# Mus musculus Rora, Nuclear receptor ROR-alpha

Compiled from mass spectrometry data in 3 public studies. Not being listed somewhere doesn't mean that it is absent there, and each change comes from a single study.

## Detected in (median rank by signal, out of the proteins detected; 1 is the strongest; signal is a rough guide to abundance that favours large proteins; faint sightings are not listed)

* retina: rank 3500 of 6100 (1 study)
* cerebellum: rank 4200 of 6900 (1 study)

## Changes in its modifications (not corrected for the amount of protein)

* S49 phosphorylation (P51448): isolated pancreatic islets of mice; norepinephrine (30 min) vs untreated: 1.9-fold lower (n=3)